## Arabidopsis thaliana Phospholipase D gamma 3 (PLDGAMMA3)

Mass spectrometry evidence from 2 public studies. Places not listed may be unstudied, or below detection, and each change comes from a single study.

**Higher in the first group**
- leaves of 28-day-old Arabidopsis thaliana plants | pNHP1 line vs wild type | 2.3× (n=3)
- leaves of 28-day-old Arabidopsis thaliana plants | pNHP2 line vs wild type | 2.2× (n=3)

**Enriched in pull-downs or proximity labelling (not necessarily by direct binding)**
- ADP-ribose affinity pull-downs from leaves of Arabidopsis thaliana plants expressing dexamethasone-inducible AvrRpm1-HA, treated with dexamethasone | functional Af1521 macro domain vs non-functional G42E macro domain pull-down | quantified only in Af1521 macro (n=3)